Title: Protein CREG1 (Creg1) in Mus musculus [O88668]

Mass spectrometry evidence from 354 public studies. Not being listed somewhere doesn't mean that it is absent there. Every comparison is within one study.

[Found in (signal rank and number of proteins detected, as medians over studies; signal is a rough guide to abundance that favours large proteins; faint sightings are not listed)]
• bone marrow-derived macrophages (Mus musculus with Mycobacterium avium) [#100 of 2100 (1 study)]
• macrophages [#190 of 5500 (2 studies)]
• Hoxb8-derived macrophages [#220 of 5100 (2 studies, 170 to 270)]
• olfactory bulb [#180 of 2800 (1 study)]
• reprogrammed hepatocytes [#220 of 3800 (1 study)]
• seminal vesicle fluid [#84 of 530 (2 studies, 76 to 93)]
• liver endothelial cells [#250 of 4100 (1 study)]
• mast cells [#330 of 6600 (1 study)]
• femur [#330 of 6200 (1 study)]
• cultured microglia [#380 of 7000 (1 study)]
• pelvis [#410 of 6100 (1 study)]
• bone marrow-derived macrophages [#320 of 3600 (13 studies, middle half 170 to 1400)]
• forearm bone [#440 of 6400 (1 study)]
• Hoxb8-derived neutrophils [#360 of 3900 (1 study)]
• Hoxb8 progenitor cells [#430 of 4800 (1 study)]
• bone marrow-derived dendritic cells [#340 of 2600 (1 study)]
• bone marrow-derived dendritic cells (Mus musculus with Murine coronavirus) [#430 of 2600 (1 study)]
• spleen [#690 of 6300 (12 studies, middle half 590 to 1100)]
• tear fluid [#320 of 1300 (2 studies, 90 to 550)]
• IMG microglial cells [#780 of 7700 (2 studies, 670 to 900)]
• calvaria [#620 of 4600 (1 study)]
• bone marrow [#680 of 4400 (4 studies, 340 to 1100)]
• J774A.1 cells [#890 of 5900 (1 study)]
• monocytic MDSCs [#500 of 1900 (1 study)]
• MIN6 cells [#1100 of 8300 (1 study)]
• spinal cord macrophages [#1100 of 8400 (1 study)]
• liver-recruited macrophages [#860 of 4600 (1 study)]
• orthotopic ovarian tumor [#380 of 930 (1 study)]
• pancreatic islets [#1000 of 5900 (5 studies, 550 to 2800)]
• blood basophils [#810 of 3700 (1 study)]
• preosteoclasts [#1000 of 5600 (1 study)]
• podocytes [#1200 of 7400 (1 study)]
• lineage-negative bone marrow cells [#880 of 4000 (1 study)]
• BMA3.1A7 cells [#1000 of 5500 (1 study)]
• bone marrow neutrophils [#910 of 3700 (4 studies, 400 to 1900)]
• preCFU-E bone marrow progenitors [#990 of 4400 (1 study)]
• gonadal white adipocytes [#1300 of 7600 (1 study)]
• hematopoietic stem cells [#1100 of 5100 (2 studies, 840 to 1400)]
• primary hepatocytes [#1100 of 4900 (2 studies, 600 to 1600)]
• blood myeloid cells [#1200 of 6000 (1 study)]
• preMegE bone marrow progenitors [#1100 of 4200 (1 study)]
• saliva [#850 of 2700 (1 study)]
• cerebrospinal fluid [#730 of 1900 (4 studies, 410 to 1300)]
• gonadal adipose tissue [#1400 of 6400 (1 study)]
• urine [#410 of 580 (3 studies, 240 to 880)]
• hematopoietic progenitor cells [#1400 of 6600 (1 study)]
• liver [#1200 of 4800 (80 studies, middle half 840 to 1600)]
• blood plasma [#560 of 1100 (5 studies, 380 to 920)]
• astrocytes [#1400 of 6800 (2 studies, 810 to 2000)]
• blastocyst [#1200 of 4300 (2 studies, 830 to 1500)]
• GT1-7 cells [#1100 of 3700 (1 study)]
• immortalized bone marrow-derived macrophages [#1200 of 4400 (5 studies, 560 to 1500)]
• splenic red pulp macrophages [#1500 of 6400 (1 study)]
• BV-2 cells [#1500 of 6000 (3 studies, 1300 to 2700)]
• osteoclasts [#1200 of 3400 (1 study)]
• blood serum [#640 of 950 (2 studies, 570 to 710)]
• stomach [#1900 of 7700 (3 studies, 1900 to 2400)]
• AML cells [#1600 of 5600 (1 study)]
• hepatocytes [#1400 of 3900 (5 studies, 700 to 3600)]
• immortalized macrophages [#1300 of 3400 (2 studies, 470 to 2200)]
• iKras PDAC cells [#1600 of 5100 (1 study)]
• microglia [#1700 of 5200 (9 studies, middle half 1200 to 2000)]
• lymph node fibroblastic reticular cells [#1200 of 2800 (1 study)]
• lung [#2000 of 7000 (9 studies, middle half 1500 to 2700)]
• quadriceps muscle [#1600 of 4200 (2 studies, 680 to 2400)]
• C2C12 myotubes [#1800 of 5400 (2 studies, 1500 to 2000)]
• cardiomyocytes [#1800 of 5800 (2 studies, 680 to 3000)]
• MutuDC cells [#2000 of 6400 (1 study)]
• RAW264.7 cells [#1700 of 5100 (4 studies, 61 to 2300)]
• liver sinusoidal endothelial cells [#2000 of 6500 (1 study)]
• jejunum [#1800 of 5400 (3 studies, 1300 to 6800)]
• testis [#2100 of 7200 (5 studies, 1500 to 3400)]
• Ba/F3 cells [#1700 of 4900 (3 studies, 1200 to 1900)]
• C2C12 cells [#2100 of 7200 (1 study)]
• neuroblastoma tumor [#2300 of 8200 (2 studies, 1700 to 2900)]
• LSK hematopoietic stem and progenitor cells [#1000 of 1500 (1 study)]
• bronchoalveolar lavage fluid [#1100 of 1900 (2 studies, 460 to 1800)]
• pericytes [#1800 of 5000 (1 study)]
• embryonic fibroblasts [#2400 of 8200 (5 studies, 1300 to 5100)]
• lacrimal gland [#1000 of 1500 (1 study)]
• RAW264.7 cells (Mus musculus with Streptococcus suis) [#1400 of 2800 (1 study)]
• pancreatic beta cells [#1400 of 2700 (2 studies, 350 to 2400)]
• bone marrow inflammatory monocytes [#2200 of 6700 (1 study)]
• Hepa 1-6 cells [#2400 of 7800 (1 study)]
• bone marrow monocytes [#1700 of 4100 (1 study)]
• rectus femoris muscle [#1400 of 2700 (1 study)]
• ovary [#2300 of 6900 (2 studies, 1900 to 2800)]
• alveolar macrophages [#1800 of 4000 (1 study)]
• blood progenitor cells [#2500 of 8300 (1 study)]
• synovial fluid cells [#1600 of 3100 (1 study)]
• dorsal root ganglion macrophages [#1200 of 1900 (1 study)]
• heart [#2100 of 4800 (13 studies, middle half 1700 to 3000)]
• kidney [#2500 of 6600 (12 studies, middle half 2000 to 3400)]
• LM3 cells [#2300 of 5800 (1 study)]
• gastrocnemius muscle [#2100 of 4300 (2 studies, 1200 to 2900)]
• large intestine [#2700 of 7300 (1 study)]
• skeletal muscle [#2100 of 4200 (6 studies, 1100 to 3400)]
• primary myoblasts [#2500 of 6000 (1 study)]
• thymus [#2900 of 7900 (2 studies, 2500 to 3300)]
• skin [#2400 of 5400 (2 studies, 1200 to 3600)]
• pancreas [#2800 of 7400 (2 studies)]
• epididymal white adipose tissue [#2600 of 6200 (3 studies, 1500 to 2700)]
• lung neutrophils [#2200 of 4000 (2 studies, 1800 to 2500)]
• visceral adipose tissue [#3200 of 8700 (1 study)]
• lung fibroblasts [#2900 of 7100 (1 study)]
• intestine [#3000 of 7800 (2 studies, 1900 to 4200)]
• pancreatic cancer cells [#2900 of 7100 (1 study)]
• cancer-associated fibroblasts [#2600 of 5500 (1 study)]
• soleus muscle [#2400 of 4500 (4 studies, 1800 to 3400)]
• glomerulus [#3100 of 7400 (2 studies, 3000 to 3100)]
• cerebral cortex [#3000 of 7000 (3 studies, 2700 to 4700)]
• spinal cord stem cell cultures [#3200 of 7700 (1 study)]
• brown adipose tissue [#2900 of 6100 (3 studies, 2500 to 3600)]
• calvarial osteoblasts [#2600 of 4800 (1 study)]
• subcutaneous white adipose tissue [#3000 of 6100 (3 studies, 1300 to 3200)]
• small intestine [#3200 of 6900 (1 study)]
• colon [#3400 of 8200 (4 studies, 2300 to 5400)]
• neural progenitor cells [#3100 of 6300 (1 study)]
• brain endothelial cells [#3100 of 6400 (2 studies, 2400 to 3800)]
• cortical neurons [#3100 of 6200 (2 studies, 2400 to 3800)]
• thoracic aorta [#3500 of 7900 (1 study)]
• cytotoxic T cells [#3300 of 6800 (3 studies, 900 to 4100)]
• subcutaneous adipose tissue [#3800 of 8700 (1 study)]
• round spermatids [#2900 of 5200 (1 study)]
• Neuro-2a cells [#2700 of 4400 (2 studies, 1200 to 4300)]
• N9 microglia [#3300 of 6300 (1 study)]
• CD8+ T cells [#3700 of 6700 (7 studies, 2400 to 5300)]
• hippocampus [#3900 of 7300 (5 studies, 3400 to 5300)]
• lung tumor [#3400 of 5500 (1 study)]
• glomeruli [#4500 of 9700 (1 study)]
• hippocampal neurons [#4000 of 7300 (2 studies, 3500 to 4500)]
• left ventricle [#3300 of 5000 (2 studies, 3000 to 3600)]
• cerebellum [#3600 of 6000 (3 studies, 3100 to 3700)]
• γδT17 cells [#3600 of 6100 (1 study)]
• kidney glomerulus [#4400 of 8800 (1 study)]
• brain [#3900 of 6700 (9 studies, middle half 3400 to 4700)]
• embryonic stem cells [#4000 of 6800 (3 studies, 2200 to 4200)]
• diaphragm [#3900 of 6100 (1 study)]
• intestinal epithelial cells [#4200 of 7300 (1 study)]
• T cells [#4300 of 7400 (1 study)]
• peritoneal macrophages [#4100 of 6800 (1 study)]
• anterior presomitic mesoderm [#4500 of 7500 (1 study)]
• adipose tissue [#4200 of 6500 (1 study)]
• cortex [#4400 of 6700 (1 study)]
• posterior presomitic mesoderm [#4700 of 7400 (1 study)]
• thalamus [#5200 of 8800 (1 study)]
• primary neurons [#5400 of 9200 (1 study)]
• muscle stem cells [#4700 of 6900 (1 study)]
• somites [#5100 of 7500 (1 study)]
• hepatoma cells [#5600 of 8600 (1 study)]

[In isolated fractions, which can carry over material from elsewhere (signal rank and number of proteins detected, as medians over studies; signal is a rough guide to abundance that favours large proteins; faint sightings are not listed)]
• MC38 cells, culture medium [#150 of 1800 (1 study)]
• 8661 pancreatic cancer cells, culture medium [#200 of 2600 (1 study)]
• 9091 pancreatic cancer cells, culture medium [#210 of 2700 (1 study)]
• bone marrow neutrophils, neutrophil extracellular traps [#330 of 4600 (1 study)]
• bone marrow, membranes [#500 of 8500 (1 study)]
• reprogrammed hepatocytes, culture medium [#250 of 1700 (1 study)]
• bone marrow-derived macrophages, phagosomes [#320 of 2100 (1 study)]
• brain endothelial cells, culture medium [#320 of 2000 (1 study)]
• cancer-associated fibroblasts, culture medium [#470 of 3400 (1 study)]
• primary hepatocytes, culture medium [#440 of 2900 (1 study)]
• bone marrow neutrophils, neutrophil extracellular traps (Mus musculus with SFTS virus) [#650 of 4200 (1 study)]
• liver, mitochondria [#490 of 2300 (4 studies, 360 to 650)]
• bone marrow, cytoplasm [#900 of 7300 (1 study)]
• liver, membranes [#850 of 3500 (1 study)]
• liver, cytoplasm [#1300 of 6600 (1 study)]
• gonadal white adipocytes, culture medium [#1500 of 6900 (1 study)]
• liver, nuclear extract [#1800 of 6500 (1 study)]

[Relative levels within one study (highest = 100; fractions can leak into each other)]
• lung 100, spleen 20
• cultured microglia 100, BV-2 cells 11, microglia 1
• liver 100, kidney 27, brain 14
• spleen 100, bone marrow 85, liver 41, heart 31, down to brain 6
• fractions of 4T1 cells: motile vesicles 100, blebbisomes 20, 2800 g pellet 14, large extracellular vesicles 7, down to small extracellular vesicles 7

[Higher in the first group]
• primary B cells from mouse lymph nodes, activated in culture; LPS + IL-4 stimulation vs naive: 3.5-fold (n=3)
• primary B cells from mouse lymph nodes; activated vs naive: 1.7-fold (n=3)
• mouse Ba/F3 cells expressing FLT3-ITD with the insertion in the juxtamembrane domain; quizartinib (24 h) vs untreated: 2.2-fold (n=4)
• blastocysts from C57BL/6J female x PWK/PhJ male mice, cultured in vitro from 8-cell embryos vs full-grown oocytes of C57BL/6J female mice; blastocyst vs full-grown oocyte: quantified only in Blastocyst (n=2)
• single pre-implantation mouse embryos; FOXO inhibitor vs none, both under mTOR inhibitor for 5 days: 1.5-fold (n=4)
• single pre-implantation mouse embryos; CPT1 inhibitor vs none, both under mTOR inhibitor for 5 days: 2-fold (n=4)
• brown adipose tissue of mice; Emc3 knockout vs floxed control: 3.1-fold (n=3)
• mouse C3H10T1/2 cells; Acly shRNA knockdown vs control: 1.8-fold (n=3)
• CD8 T cells from spleen of mice; Ant2 knockout vs wild type: 1.5-fold (n=5)
• cerebrospinal fluid of 3-month-old C57BL/6J mice; pexidartinib (PLX3397) microglia depletion vs untreated control: 1.7-fold (n=9)
• conditioned Opti-MEM medium (secretome) of doxycycline-induced Cas9 mouse embryonic fibroblasts; Dmxl1 and Dmxl2 double knockout vs control sgRNA: 10-fold (n=5)
• epididymal visceral white adipose tissue of mice; 8 weeks high-fat diet vs 8 weeks regular chow: 7.5-fold (n=5)
• epididymal visceral white adipose tissue of mice; 4 weeks high-fat diet then 4 weeks chow vs 8 weeks regular chow: 12-fold (n=5)
• medium conditioned for 24 h by gonadal white adipose tissue adipocytes from high-fat-diet-fed mice; medium from Atg7 knockout adipocytes vs medium from wild type adipocytes, both on high-fat diet: 2.4-fold (n=4)
• heart tissue of mice; heterozygous Chchd10 mutant knock-in vs wild type: 2.3-fold (n=4)
• mouse Hepa1-6 hepatoma cells; 6-AN/Cys@ZIF-8 (24 h) vs untreated: 1.9-fold (n=4)
• cultured mouse keratinocytes co-cultured with dermal fibroblasts; Foxn1 overexpression vs GFP control, both in normoxia: 27-fold
• cultured mouse keratinocytes co-cultured with dermal fibroblasts; Foxn1 overexpression vs GFP control, both in hypoxia: 4.4-fold
• left ventricle of male C57BL/6J mice; old (20 months) vs young (3 months): 2.4-fold (n=5)
• left ventricle of adult mice; high-fat diet and L-NAME vs standard chow diet: 1.5-fold (n=5)
• liver of adult male C57BL/6J mice; high-fat diet alternating with ketogenic diet vs high-fat diet alone: 1.9-fold (n=2)
• liver of mice; with gut microbiota vs germ-free, both fed echium oil diet: 1.5-fold (n=5)
• lung of adult male C57BL/6 mice; LPS plus insulin vs saline control: quantified only in LPS + insulin (n=3)
• secreted proteins from cultured mouse mast cells; DNP stimulation vs unstimulated: 8.7-fold (n=3)
• cultured primary mouse mast cells; IL-4 and IL-33 vs untreated: 1.6-fold (n=4)
• cultured primary mouse mast cells; IgE, IL-4 and IL-33 vs untreated: 1.8-fold (n=4)
• mouse embryonic fibroblast (MEF) cells; osmotic stress (sucrose 450 mosm/L, 24 h) vs control medium, both mock transfected: quantified only in mock osmotic (n=5)
• mouse embryonic fibroblast (MEF) cells; osmotic stress (sucrose 450 mosm/L, 24 h) vs control medium, both Bpgm knockdown: 1.9-fold (n=5)
• pancreatic islets of female mice; beta-cell Vps41 knockout vs floxed control: 1.9-fold (n=3)
• microvesicles isolated from culture medium of mouse RAW 264.7 macrophages; Mycobacterium abscessus infection vs uninfected: 2.6-fold (n=3)
• right atrium of male C57BL/6J mice; old (20 months) vs young (3 months): 1.8-fold (n=5)
• sorted male germ cells from mouse testis; early pachytene vs zygotene spermatocytes: 1.8-fold (n=3)
• superior mesenteric artery of 14-week-old mice; smooth muscle-specific LRP1 knockout vs wild type: quantified only in LRP1 knockout (n=4)
• ventricular septum of male C57BL/6J mice; old (20 months) vs young (3 months): 2.2-fold (n=5)

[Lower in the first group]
• secreted proteins in concentrated culture supernatant of mouse 9091 pancreatic cancer cells; trametinib plus nintedanib (3 days) vs untreated: 6-fold (n=3)
• secreted proteins in concentrated culture supernatant of mouse 9091 pancreatic cancer cells; trametinib plus nintedanib (7 days) vs untreated: 6.2-fold (n=3)
• splenic follicular B cells from mice, sorted and activated in culture with anti-IgM and IL-4 for 24 h; Myc knockout vs control: 1.5-fold (n=3)
• primary B cells from mouse lymph nodes; MYCi361 vs untreated, both activated: 1.5-fold (n=3)
• blood serum of adult male C57BL/6JCrl mice; adenine-induced chronic kidney disease vs control diet, both vehicle-treated: 1.6-fold (n=5)
• bone marrow-derived macrophages differentiated in vitro with M-CSF from C57BL/6J mice; LPS (10 ng/ml, 24 h) vs untreated: 2-fold (n=4)
• primary CD4+ T cells from mice transduced with an empty vector; CD3/CD28 activation for 48 h vs non-stimulated, empty vector: 1.5-fold (n=4)
• serum-free conditioned medium of mouse CT26 colon carcinoma cells; Adam15 knockout vs wild type: 1.5-fold (n=3)
• mouse iKras pancreatic ductal adenocarcinoma cells; Kras G12D induction (doxycycline 24 h) vs uninduced: 2.2-fold (n=2)
• mouse oocytes and preimplantation embryos; late 1-cell embryo vs MII oocyte: quantified only in MII oocyte (n=3)
• mitochondria isolated from liver of adult C3H/HeJ mice; DEN-induced tumor vs saline-treated liver: 3.8-fold (n=8)
• mitochondria isolated from liver of adult C3H/HeJ mice; DEN-induced tumor vs nontumor tissue of DEN-treated mice: 2.2-fold (n=9)
• liver of C57BL/6N-background mice; Apc/Smad4 intestinal cancer cachexia vs wild-type littermates, males: 1.7-fold (n=2)
• liver of BALB/c nude mice; SEKI melanoma xenograft cachexia vs tumour-free controls, males: 1.4-fold (n=2)
• liver of mice; HPRT1 DsiRNA lipid nanoparticles vs no lipid nanoparticles, wild type: 1.7-fold (n=3)
• liver of mice; HPRT1 DsiRNA lipid nanoparticles vs no lipid nanoparticles, LDLR knockout: 1.9-fold (n=3)
• liver tissue of adult male C57BL/6N mice on a high-fat diet vs liver tissue of adult male C57BL/6N mice on a chow diet; high-fat diet vs chow diet, both vehicle-treated: 1.7-fold (n=3)
• liver of adult male C57BL/6J mice; high-fat diet vs normal chow diet: 2.3-fold (n=2)
• livers of adult female mice after 24 h fasting; hepatocyte Tsc1 knockout vs wild type: 1.4-fold (n=4)
• livers of adult female mice after 24 h fasting; hepatocyte Tsc1 knockout with RagA GTP vs wild type: 1.3-fold (n=4)
• liver of mice; advanced NASH (fibrotic) vs normal: 2.3-fold (n=8)
• liver of Ldlr-deficient mice; high-fat diet vs regular chow diet, 3 months: 1.8-fold (n=6)
• liver of Ldlr-deficient mice; high-fat diet vs regular chow diet, 6 months: 2-fold (n=6)
• liver of adult male CD2F1 mice; C26 tumour-bearing cachexia vs PBS control, both vehicle-treated: 1.7-fold (n=4)
• quiescent primary lung fibroblasts from mice, grown to confluence in culture; 32 °C vs 37 °C, both in 350 mOsm/l medium: 1.4-fold (n=2)
• mouse MBEC4 brain microvascular endothelial cells; low arginine vs normal arginine medium, both with GCN2iB: 1.5-fold (n=3)
• allograft tumors of mouse melanoma cells grown in C57BL/6 mice; Ndufs4 knockout vs non-targeting control: 1.7-fold (n=4)
• purified monocytic myeloid-derived suppressor cells differentiated ex vivo from bone marrow of C57BL/6 mice vs ex vivo differentiated bone marrow-derived myeloid cells of C57BL/6 mice cultured in B16F0-MCSF conditioned medium; monocytic MDSC vs TAM: 3.3-fold (n=3)
• MutuDC dendritic cell line from mouse; CpG vs mock: 1.9-fold (n=3)
• MutuDC dendritic cell line from mouse; bafilomycin A1 vs mock: 1.7-fold (n=3)
• oocytes isolated from mouse ovaries; postnatal day 5 vs day 2: 3.9-fold (n=6)
• conditioned medium of cultured pancreatic cancer cells derived from KPCP mouse tumors; BB94 vs DMSO: 1.6-fold (n=3)
• sorted male germ cells from mouse testis; early diplotene vs late pachytene spermatocytes: quantified only in Late pachytene (n=3)

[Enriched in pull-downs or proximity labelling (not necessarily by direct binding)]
• anti-HA pull-downs from immortalized mouse embryonic fibroblasts; LysoTag lysosome IP vs mock IP, wild-type VPS35: 44-fold (n=6)
• anti-HA pull-downs from immortalized mouse embryonic fibroblasts; LysoTag lysosome IP vs mock IP, VPS35 D620N: 58-fold (n=6)
• anti-HA pull-downs from homozygous VPS35 D620N knock-in mouse embryonic fibroblasts; LysoTag lysosome IP vs mock IP: 31-fold (n=6)
• phagosome lumen proximity-labeling pull-downs from immortalized mouse bone marrow-derived macrophages; HRP-coated bead phagosome labeling vs BSA-coated bead (no HRP) control: quantified only in HRP bead (n=3)
• phagosome lumen proximity-labeling pull-downs from immortalized mouse bone marrow-derived macrophages; HRP-coated E. coli phagosome labeling vs unlabeled E. coli control: quantified only in HRP E. coli (n=3)
• lysosome immunoprecipitates from liver of adult mice; LysoTag (L+) lysosome IP vs control (L-) IP: 120-fold (n=3)
• anti-HA lysosome immunoprecipitates from mouse Neuro-2a neuroblastoma cells; TMEM192-3xHA anti-HA LysoIP vs untagged background, cells without human APOE: 120-fold (n=3)
• anti-HA lysosome immunoprecipitates from mouse Neuro-2a neuroblastoma cells; TMEM192-3xHA anti-HA LysoIP vs untagged background, cells expressing human APOE4: 64-fold (n=3)

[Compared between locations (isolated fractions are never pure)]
• extracellular vesicles from mouse 4T1 breast cancer cells; MoVes vs small EVs: 16-fold higher (n=3)
• extracellular vesicles from mouse 4T1 breast cancer cells; MoVes vs large EVs: 11-fold higher (n=3)
• Mus musculus; isolated brain endothelial cells vs full brain tissue: 2.3-fold lower (n=4)
• Mus musculus; kidney vs brain: 1.9-fold higher (n=2)
• Mus musculus nuclear extract; kidney vs liver, ZT7: 2.8-fold lower (n=3)
• Mus musculus nuclear extract; kidney vs liver, ZT10: 2.8-fold lower (n=3)
• Mus musculus; Lgr5-high cells vs Lgr5-low cells: 1.7-fold higher (n=12)
• hepatocytes sorted by CD73 and E-cadherin from mouse liver; lobule layer 8 vs lobule layer 1: 4.7-fold lower (n=5)
• Mus musculus; liver vs brain: 7.1-fold higher (n=2)
• Mus musculus; lung vs kidney: quantified only in lung (n=3)
• Mus musculus nuclear extract; lung vs liver, ZT7: 2.6-fold lower (n=3)
• Mus musculus nuclear extract; lung vs liver, ZT10: 2.8-fold lower (n=3)
• Mus musculus; pDC vs cDC1: 2.6-fold lower (n=4)